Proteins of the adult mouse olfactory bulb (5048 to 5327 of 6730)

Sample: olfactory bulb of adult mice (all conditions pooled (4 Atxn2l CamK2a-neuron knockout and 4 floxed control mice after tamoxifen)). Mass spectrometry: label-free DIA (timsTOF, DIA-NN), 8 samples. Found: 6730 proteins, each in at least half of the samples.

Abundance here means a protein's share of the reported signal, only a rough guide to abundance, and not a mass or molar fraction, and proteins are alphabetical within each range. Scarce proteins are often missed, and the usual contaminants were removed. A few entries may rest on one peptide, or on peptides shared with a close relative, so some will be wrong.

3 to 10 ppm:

| gene | name | organism |
| --- | --- | --- |
| AACS |  |  |
| ABCB4 |  |  |
| ABCG4 |  |  |
| ABTB3 |  |  |
| AFAP1L2 |  |  |
| AGPAT4 |  |  |
| ANKRD13D |  |  |
| ANKRD45 |  |  |
| ANKRD49 |  |  |
| ANO6 |  |  |
| ANO8 |  |  |
| ARHGAP27 |  |  |
| ARID4A |  |  |
| ASIC4 |  |  |
| BAG3 |  |  |
| BBS9 |  |  |
| BLOC1S2 |  |  |
| BMS1 |  |  |
| BRD1 |  |  |
| BRIX1 |  |  |
| BRMS1L |  |  |
| BTAF1 |  |  |
| BYSL |  |  |
| C3orf18 |  |  |
| CACHD1 |  |  |
| CACNG7 |  |  |
| CALCRL |  |  |
| CAPSL |  |  |
| CBLL1 |  |  |
| CBR4 |  |  |
| CC2D1B |  |  |
| CCDC115 | Vacuolar ATPase assembly protein VMA22 | Rhinopithecus bieti |
| CCDC32 |  |  |
| CCNYL1 |  |  |
| CCSER2 |  |  |
| CDC123 |  |  |
| CDC27 |  |  |
| CDH8 |  |  |
| CDK5R1 |  |  |
| CDK7 |  |  |
| CELSR2 |  |  |
| CEP41 |  |  |
| CETN3 |  |  |
| CLMN |  |  |
| CLVS2 |  |  |
| CNTN5 |  |  |
| CNTN6 |  |  |
| COG7 |  |  |
| COLGALT1 |  |  |
| CPT1C |  |  |
| CTDSPL2 |  |  |
| CTNNA3 |  |  |
| CTNNAL1 |  |  |
| CUL9 |  |  |
| CWC22 |  |  |
| DCAF1 |  |  |
| DDX3Y |  |  |
| DDX47 |  |  |
| DESI2 |  |  |
| DHRS7 |  |  |
| DIXDC1 |  |  |
| DMAC2L |  |  |
| DOCK2 |  |  |
| DOCK5 |  |  |
| DPH6 |  |  |
| DUSP28 |  |  |
| DZANK1 |  |  |
| ECHS1 |  |  |
| EIF1AX |  |  |
| EIF2B4 |  |  |
| ELAVL2 |  |  |
| EMB |  |  |
| ENPP5 |  |  |
| EXOSC8 |  |  |
| EYA3 |  |  |
| FAM169A | Soluble lamin-associated protein of 75 kDa isoform X2 | Neomonachus schauinslandi |
| FAT3 |  |  |
| FAXC |  |  |
| FBXO28 |  |  |
| FBXO30 |  |  |
| FBXO44 |  |  |
| FBXW2 |  |  |
| FCHSD2 |  |  |
| FER |  |  |
| FGF2 |  |  |
| FKBP1B |  |  |
| FNDC3A |  |  |
| FOSL2 |  |  |
| FOXG1 |  |  |
| FRMD5 |  |  |
| GABRA5 |  |  |
| GALNT17 |  |  |
| GALNT2 |  |  |
| GCA |  |  |
| GCC1 |  |  |
| GFOD1 |  |  |
| GGA2 |  |  |
| GLRA2 |  |  |
| GNL2 |  |  |
| GNPAT |  |  |
| GPAT4 |  |  |
| GPATCH8 |  |  |
| GRK3 |  |  |
| GTF2E2 |  |  |
| HABP4 |  |  |
| HAP1 |  |  |
| HDAC9 |  |  |
| ICA1L |  |  |
| IFT172 |  |  |
| INPP5B |  |  |
| INTS6 |  |  |
| INTS7 |  |  |
| IPO8 |  |  |
| IREB2 |  |  |
| IRF6 |  |  |
| IRS2 |  |  |
| ITGAM |  |  |
| ITPR2 |  |  |
| JUND |  |  |
| KAT5 |  |  |
| KAT7 |  |  |
| KATNA1 |  |  |
| KBTBD2 |  |  |
| KCNJ3 |  |  |
| KCNQ3 |  |  |
| KCTD1 |  |  |
| KIRREL3 |  |  |
| KLF12 |  |  |
| KLHL11 |  |  |
| KPNA6 |  |  |
| KPTN |  |  |
| LINGO2 |  |  |
| LIPE |  |  |
| LMBRD2 |  |  |
| LPCAT4 |  |  |
| LRFN5 |  |  |
| LRRTM3 |  |  |
| LSS |  |  |
| LUM |  |  |
| MAPK14 |  |  |
| MAPKAPK2 |  |  |
| MARCHF6 |  |  |
| MATN4 |  |  |
| MCC |  |  |
| MED10 |  |  |
| MED17 |  |  |
| MED22 |  |  |
| MEGF10 |  |  |
| MEPCE |  |  |
| METTL14 |  |  |
| MID2 |  |  |
| MKRN1 |  |  |
| MKRN2 |  |  |
| MLLT6 |  |  |
| MMAA |  |  |
| MORC3 |  |  |
| MRGPRF |  |  |
| MRPS14 |  |  |
| MRPS24 |  |  |
| MRPS28 |  |  |
| MRS2 |  |  |
| MRTFA |  |  |
| MSH6 |  |  |
| MSTO1 |  |  |
| MYL6B |  |  |
| NAT10 |  |  |
| NEMF |  |  |
| NFYB |  |  |
| NIPBL |  |  |
| NLK |  |  |
| NOB1 |  |  |
| NPHP4 |  |  |
| NSG1 |  |  |
| NSMF |  |  |
| NUDT4 |  |  |
| NVL |  |  |
| OGFOD1 |  |  |
| OLFM2 |  |  |
| OSBPL3 |  |  |
| P4HTM |  |  |
| PCYOX1 |  |  |
| PDE7B |  |  |
| PHF3 |  |  |
| PHLDA3 |  |  |
| PHLPP1 |  |  |
| PIK3CB |  |  |
| PJA1 |  |  |
| PKNOX1 |  |  |
| PLEKHO2 |  |  |
| PLIN3 |  |  |
| PNKD |  |  |
| PNOC |  |  |
| POGLUT3 |  |  |
| POLR2H |  |  |
| POLR3D |  |  |
| PPFIBP1 |  |  |
| PPP1R3D |  |  |
| PPWD1 |  |  |
| PTDSS2 |  |  |
| PTGES2 |  |  |
| PUS1 |  |  |
| RAB9B |  |  |
| RADIL |  |  |
| RALGPS1 |  |  |
| RBM15 |  |  |
| RCOR3 |  |  |
| RDH11 |  |  |
| RECK |  |  |
| RELA |  |  |
| RHOF |  |  |
| RIC8A |  |  |
| RIMS4 |  |  |
| RING1 |  |  |
| RNF150 |  |  |
| RNF220 |  |  |
| RPA3 |  |  |
| RRM1 |  |  |
| RTN4RL2 |  |  |
| RYR3 |  |  |
| SAMD14 |  |  |
| SECISBP2L |  |  |
| SERF2 |  |  |
| SLC25A10 |  |  |
| SLC4A7 |  |  |
| SNAPIN |  |  |
| SOWAHA |  |  |
| SP9 |  |  |
| SSR3 |  |  |
| STAMBP |  |  |
| STAMBPL1 |  |  |
| STK10 |  |  |
| SUGCT |  |  |
| TBC1D8B |  |  |
| TBC1D9 |  |  |
| TBL3 |  |  |
| TERF2 |  |  |
| TGFA |  |  |
| THNSL2 |  |  |
| THUMPD3 |  |  |
| TMEM132E | Transmembrane protein 132E | Ursus americanus |
| TMEM62 |  |  |
| TNKS |  |  |
| TOR1B |  |  |
| TOX2 |  |  |
| TRIM36 |  |  |
| TRUB1 |  |  |
| TSPYL5 |  |  |
| TTBK2 |  |  |
| TUB |  |  |
| TUBG1 |  |  |
| TXNDC15 |  |  |
| TYRO3 |  |  |
| UBAP1 |  |  |
| UBQLN1 |  |  |
| ULK1 |  |  |
| ULK2 |  |  |
| UNC119 |  |  |
| UNC5B |  |  |
| UNC80 |  |  |
| USP22 |  |  |
| USP25 |  |  |
| USP3 |  |  |
| USP35 |  |  |
| USP54 |  |  |
| UTP18 |  |  |
| VEZT |  |  |
| VIL1 |  |  |
| VWF |  |  |
| WDR19 |  |  |
| WDR41 |  |  |
| XPNPEP3 |  |  |
| XPO6 |  |  |
| XPOT |  |  |
| YOD1 |  |  |
| ZFAND2B |  |  |
| ZFAND6 |  |  |
| ZFYVE27 |  |  |
| ZHX3 |  |  |
| ZNF532 |  |  |
| ZNRF2 |  |  |